# Bile acid receptor (Nr1h4), Mus musculus

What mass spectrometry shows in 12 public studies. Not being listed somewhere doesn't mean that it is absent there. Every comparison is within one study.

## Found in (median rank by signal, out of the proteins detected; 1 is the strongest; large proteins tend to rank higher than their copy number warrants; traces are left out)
• liver — #4500 of 7500 (6 studies, 1200 to 7100)

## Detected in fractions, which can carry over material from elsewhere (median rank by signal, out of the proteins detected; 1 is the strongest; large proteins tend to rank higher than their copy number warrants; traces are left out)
• liver, pericentric heterochromatin — #600 of 2100 (1 study)

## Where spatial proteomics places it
• nucleus — liver

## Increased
• wild-type C. rodentium-attached cells (6 dpi) vs uninfected, in EpCAM+ colonic epithelial cells sorted from distal colon of C57BL/6 mice: 1.6-fold (n=3)
• CRM12 C. rodentium-attached cells (6 dpi) vs uninfected, in EpCAM+ colonic epithelial cells sorted from distal colon of C57BL/6 mice: 1.4-fold (n=3)

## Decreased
• Lrrc58 siRNA A vs scramble siRNA, in primary hepatocytes isolated from mouse liver, cultured: 1.9-fold (n=5)
• Lrrc58 siRNA B vs scramble siRNA, in primary hepatocytes isolated from mouse liver, cultured: 1.8-fold (n=5)
• hepatocyte Tsc1 knockout with RagA GTP vs wild type, in livers of adult female mice after 24 h fasting: 1.7-fold (n=4)

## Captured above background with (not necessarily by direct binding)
• GR ChIP vs IgG ChIP, high-fat diet, in anti-GR chromatin pull-downs from liver of mice on a high-fat diet vs anti-IgG chromatin pull-downs from liver of mice on a high-fat diet: quantified only in HF GR (n=3)
• PROX1 pull-down vs IgG control, in chromatin immunoprecipitates from formaldehyde-crosslinked liver of C57BL/6N mice: quantified only in PROX1 (n=4)
• PROX1 pull-down vs control IgG, in anti-PROX1 and control IgG chromatin pull-downs from crosslinked nuclear extracts of liver of adult C57BL/6N mice: quantified only in PROX1 (n=4)